# Pin1, Peptidyl-prolyl cis-trans isomerase NIMA-interacting 1 in Mus musculus (entries 1 to 187 of 374)

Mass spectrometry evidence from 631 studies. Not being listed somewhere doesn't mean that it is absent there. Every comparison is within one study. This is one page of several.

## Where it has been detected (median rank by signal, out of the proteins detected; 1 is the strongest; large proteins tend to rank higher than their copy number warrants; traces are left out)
• Renca cells  no. 200 of 920 (1 study)
• pancreatic epithelial cells  no. 540 of 5400 (1 study)
• cultured hippocampal neurons  no. 520 of 4400 (1 study)
• renal proximal tubule cells  no. 360 of 2000 (1 study)
• cancer-associated fibroblasts  no. 620 of 5500 (1 study)
• small cell lung cancer cells  no. 660 of 5700 (1 study)
• Pfa1 cells  no. 570 of 4100 (1 study)
• adipose tissue  no. 730 of 6500 (1 study)
• BMA3.1A7 cells  no. 750 of 5500 (1 study)
• pancreatic cancer cells  no. 850 of 7100 (1 study)
• embryonic cerebral cortex  no. 800 of 6200 (2 studies, 480 to 1100)
• inhibitory forebrain neurons  no. 640 of 3800 (1 study)
• Hepa 1-6 cells  no. 820 of 6100 (2 studies, 600 to 1000)
• LM3 cells  no. 830 of 5800 (1 study)
• retinal progenitor cells  no. 760 of 4700 (1 study)
• neuroblastoma tumor  no. 1100 of 8200 (2 studies, 1000 to 1100)
• NSC-34 cells  no. 960 of 6300 (1 study)
• neural progenitor cells  no. 830 of 4600 (2 studies, 800 to 870)
• dentate gyrus  no. 850 of 4700 (1 study)
• striatum  no. 940 of 5700 (7 studies, 520 to 2500)
• CGR8 cells  no. 970 of 6000 (1 study)
• pluripotent stem cells  no. 1100 of 7000 (1 study)
• BV-2 cells  no. 1000 of 6100 (4 studies, 770 to 1100)
• cerebral cortex  no. 880 of 4800 (14 studies, middle half 680 to 1300)
• frontal cortex  no. 940 of 5400 (2 studies, 530 to 1400)
• immortalized bone marrow-derived macrophages  no. 860 of 4400 (5 studies, 660 to 1300)
• E0771 cells  no. 1000 of 6000 (1 study)
• cortex  no. 880 of 4200 (3 studies, 660 to 2700)
• spinal cord  no. 800 of 3300 (5 studies, 660 to 1000)
• B16-F10 cells  no. 1200 of 7400 (1 study)
• corpus callosum  no. 1000 of 5100 (2 studies, 540 to 1500)
• pancreatic beta cells  no. 730 of 2700 (2 studies, 400 to 1100)
• J774A.1 cells  no. 1100 of 5900 (1 study)
• hepatoma cells  no. 1300 of 8600 (1 study)
• round spermatids  no. 1100 of 6100 (2 studies, 940 to 1300)
• peripheral nerve  no. 780 of 2900 (1 study)
• sciatic nerve  no. 1200 of 6400 (5 studies, 830 to 1700)
• brainstem  no. 1000 of 5000 (2 studies, 790 to 1300)
• thymus  no. 1300 of 7800 (3 studies, 1200 to 2800)
• spermatocytes  no. 1200 of 7000 (1 study)
• Ba/F3 cells  no. 1000 of 4900 (3 studies, 890 to 1200)
• pancreatic cancer organoids  no. 1100 of 5100 (1 study)
• dentate gyrus granule cell layer  no. 930 of 3700 (1 study)
• mixed forebrain culture  no. 890 of 3300 (1 study)
• head  no. 1200 of 5800 (1 study)
• embryonic fibroblasts  no. 1200 of 5500 (23 studies, middle half 960 to 1800)
• cardiac outflow tract  no. 1300 of 6200 (1 study)
• pre-B cells  no. 880 of 3000 (2 studies, 600 to 1200)
• brain  no. 1100 of 4700 (42 studies, middle half 740 to 1500)
• C2C12 cells  no. 1300 of 6100 (2 studies, 1000 to 1500)
• soleus muscle  no. 1100 of 4200 (7 studies, 400 to 1700)
• muscle-tendon junction  no. 960 of 3400 (1 study)
• embryonic stem cells  no. 1200 of 4900 (26 studies, middle half 890 to 1400)
• cultured microglia  no. 1400 of 7000 (1 study)
• hypothalamus  no. 1200 of 5000 (8 studies, middle half 1100 to 1400)
• pericytes  no. 1200 of 5000 (1 study)
• testis  no. 1300 of 5500 (8 studies, middle half 1100 to 1600)
• hippocampal neurons  no. 1500 of 7300 (2 studies, 1100 to 1800)
• cortical neurons  no. 1200 of 4900 (9 studies, middle half 870 to 1300)
• orthotopic ovarian tumor  no. 520 of 930 (1 study)
• RAW264.7 cells (Mus musculus with Streptococcus suis)  no. 910 of 2800 (1 study)
• 2-cell embryo  no. 740 of 1800 (2 studies, 720 to 760)
• CD8+ T cells  no. 1400 of 6700 (12 studies, middle half 1200 to 2300)
• tail tendon  no. 840 of 2300 (1 study)
• granulosa cells  no. 980 of 3200 (1 study)
• astrocytes  no. 1400 of 6800 (2 studies, 1200 to 1700)
• bone marrow-derived macrophages  no. 1300 of 5600 (10 studies, middle half 1200 to 1500)
• morula  no. 1000 of 3300 (3 studies, 480 to 2900)
• hippocampus  no. 1200 of 4200 (41 studies, middle half 830 to 1600)
• muscle stem cells  no. 1400 of 5900 (2 studies, 970 to 1800)
• podocytes  no. 1600 of 7400 (1 study)
• retina  no. 1200 of 4500 (11 studies, middle half 930 to 1500)
• NCU10K cells  no. 1100 of 3600 (1 study)
• reticulocytes  no. 800 of 1900 (1 study)
• muscle satellite cells  no. 940 of 2700 (1 study)
• cardiac endothelial cells  no. 840 of 2100 (1 study)
• cerebellum  no. 1100 of 3600 (11 studies, middle half 900 to 1400)
• caudate putamen  no. 700 of 1500 (1 study)
• hippocampal CA pyramidal cell layer  no. 1100 of 3800 (1 study)
• pancreatic islets  no. 1600 of 7200 (4 studies, 880 to 2100)
• NIH-3T3 cells  no. 1300 of 4600 (8 studies, middle half 970 to 1500)
• B cells  no. 1500 of 6800 (2 studies, 1000 to 2100)
• cortical cultures (Mus musculus with Human alphaherpesvirus 1)  no. 1200 of 4100 (1 study)
• cortical cultures  no. 970 of 2700 (2 studies, 460 to 1500)
• ovary  no. 1600 of 6900 (2 studies, 900 to 2200)
• IMG microglial cells  no. 1700 of 7700 (2 studies, 1100 to 2200)
• femur  no. 1500 of 6200 (1 study)
• gonadal white adipocytes  no. 1700 of 7600 (1 study)
• full-grown oocytes  no. 900 of 2200 (1 study)
• cytotoxic T cells  no. 1600 of 6600 (5 studies, 1100 to 2200)
• Purkinje cells  no. 990 of 2600 (1 study)
• MH22a cells  no. 1600 of 6300 (1 study)
• ventral mesencephalon  no. 750 of 1500 (1 study)
• glomerulus  no. 1400 of 5300 (2 studies, 450 to 2400)
• lung adenocarcinoma cells  no. 1500 of 5500 (1 study)
• blastocyst  no. 1300 of 4400 (3 studies, 600 to 1600)
• motor cortex  no. 910 of 2100 (1 study)
• cortico-hippocampal neurons  no. 1200 of 3800 (1 study)
• spinal cord neural stem cells  no. 1500 of 5400 (1 study)
• epididymal white adipose tissue  no. 1500 of 5500 (4 studies, 770 to 1900)
• thalamus  no. 1500 of 5200 (2 studies, 720 to 2200)
• gastruloids  no. 1400 of 5000 (1 study)
• metaphase II oocytes  no. 820 of 1600 (1 study)
• alveolar macrophages  no. 1300 of 4000 (1 study)
• Hoxb8 progenitor cells  no. 1400 of 4800 (1 study)
• 1-cell embryo  no. 910 of 2000 (2 studies, 740 to 1100)
• posterior presomitic mesoderm  no. 1800 of 7400 (1 study)
• intestine  no. 1800 of 7600 (3 studies, 1100 to 2800)
• medial forebrain bundle  no. 800 of 1500 (1 study)
• blood progenitor cells  no. 1900 of 8300 (1 study)
• neural retina  no. 1700 of 6200 (2 studies, 1200 to 2100)
• gonadal adipose tissue  no. 1700 of 6400 (1 study)
• subcutaneous white adipose tissue  no. 1700 of 6100 (3 studies, 1000 to 1900)
• thoracic aorta  no. 1900 of 7900 (1 study)
• MutuDC cells  no. 1700 of 6400 (1 study)
• mIMCD-3 cells  no. 1500 of 5100 (2 studies, 1300 to 1700)
• 3T3-L1 adipocytes  no. 1200 of 3000 (1 study)
• primary neurons  no. 2100 of 9200 (1 study)
• large intestine  no. 1800 of 7300 (1 study)
• mast cells  no. 1700 of 6600 (1 study)
• natural killer cells  no. 1400 of 4600 (2 studies, 800 to 2100)
• C2C12 myoblasts  no. 890 of 1700 (1 study)
• bone marrow  no. 1700 of 6200 (3 studies, 1400 to 1900)
• anterior presomitic mesoderm  no. 1900 of 7500 (1 study)
• GT1-7 cells  no. 1300 of 3700 (1 study)
• AML cells  no. 1600 of 5600 (1 study)
• Pfa1 embryonic fibroblasts  no. 960 of 1900 (1 study)
• RAW264.7 cells  no. 1600 of 5300 (3 studies, 870 to 1800)
• oocytes  no. 1500 of 4700 (2 studies, 1100 to 1900)
• reprogrammed hepatocytes  no. 1400 of 3800 (1 study)
• iKras PDAC cells  no. 1600 of 5100 (1 study)
• somites  no. 1900 of 7500 (1 study)
• preMegE bone marrow progenitors  no. 1400 of 4200 (1 study)
• subcutaneous adipose tissue  no. 1800 of 6200 (2 studies, 1100 to 2400)
• kidney medullary cells  no. 1400 of 4200 (1 study)
• MPC3 cells  no. 1100 of 2500 (1 study)
• mammary tumor cells  no. 1200 of 2800 (2 studies, 530 to 1800)
• visceral adipose tissue  no. 1800 of 6300 (2 studies, 900 to 2700)
• intestinal crypts  no. 1400 of 4100 (1 study)
• skeletal muscle  no. 1400 of 3700 (10 studies, middle half 1000 to 1700)
• embryo  no. 1700 of 5400 (2 studies, 1500 to 1800)
• pelvis  no. 1800 of 6100 (1 study)
• forearm bone  no. 1800 of 6400 (1 study)
• immortalized macrophages  no. 1600 of 4900 (1 study)
• primary myoblasts  no. 1600 of 5000 (2 studies, 670 to 2600)
• activated B cells  no. 2000 of 7800 (2 studies, 1700 to 2300)
• lens  no. 1300 of 3100 (2 studies, 830 to 1700)
• prefrontal cortex  no. 1700 of 5600 (4 studies, 540 to 2500)
• Neuro-2a cells  no. 1700 of 5200 (4 studies, 670 to 2100)
• spermatogonia  no. 1800 of 5900 (2 studies, 1400 to 2200)
• Hoxb8-derived macrophages  no. 1700 of 5100 (2 studies, 1500 to 1800)
• calvarial osteoblasts  no. 1600 of 4800 (1 study)
• heart infarct border zone  no. 1200 of 2900 (1 study)
• B16 cells  no. 1700 of 5600 (1 study)
• nucleus accumbens  no. 960 of 1700 (4 studies, 900 to 1200)
• 4-cell embryo  no. 1100 of 2000 (3 studies, 900 to 2700)
• abscess interface (Mus musculus with Staphylococcus aureus)  no. 1100 of 2200 (1 study)
• Y1 cells  no. 1400 of 3400 (1 study)
• MEF cells  no. 1700 of 5100 (1 study)
• preCFU-E bone marrow progenitors  no. 1600 of 4400 (1 study)
• LSK hematopoietic stem and progenitor cells  no. 920 of 1500 (1 study)
• γδT17 cells  no. 1900 of 6100 (1 study)
• 8-cell embryo  no. 1200 of 2400 (3 studies, 790 to 2600)
• spleen  no. 1900 of 6600 (11 studies, middle half 1700 to 2400)
• olfactory bulb  no. 1500 of 3600 (3 studies, 800 to 1600)
• dorsal root ganglion  no. 2100 of 7900 (3 studies, 2000 to 3400)
• stomach  no. 2100 of 7700 (3 studies, 2000 to 2700)
• neocortex  no. 1800 of 5100 (1 study)
• LLC cells  no. 1800 of 5500 (1 study)
• N9 microglia  no. 2000 of 6300 (1 study)
• gastrocnemius muscle  no. 1600 of 4100 (3 studies)
• bone marrow pro/pre-B cells  no. 1600 of 4200 (1 study)
• intestinal organoids  no. 1700 of 4600 (3 studies, 1600 to 2300)
• hematopoietic progenitor cells  no. 2000 of 6600 (1 study)
• T cells  no. 2000 of 6100 (3 studies, 1600 to 2100)
• Hoxb8-FL cells  no. 1300 of 2600 (1 study)
• cortical astrocytes  no. 2000 of 6500 (1 study)
• skin  no. 1900 of 5500 (2 studies, 1800 to 1900)
• lineage-negative bone marrow cells  no. 1600 of 4000 (1 study)
• left atrium  no. 1900 of 5300 (2 studies, 1800 to 1900)
• bone marrow-derived macrophages (Mus musculus with Mycobacterium avium)  no. 1200 of 2100 (1 study)
• colon  no. 1800 of 4800 (7 studies, 940 to 2700)
• RIL-175 cells  no. 1100 of 1900 (1 study)
• aorta  no. 1700 of 4400 (3 studies, 1600 to 2900)
• MIN6 cells  no. 2000 of 5600 (2 studies, 1300 to 2600)
• tibialis anterior muscle  no. 1300 of 2500 (2 studies, 1100 to 1500)
• flexor digitorum brevis muscle  no. 1100 of 1700 (1 study)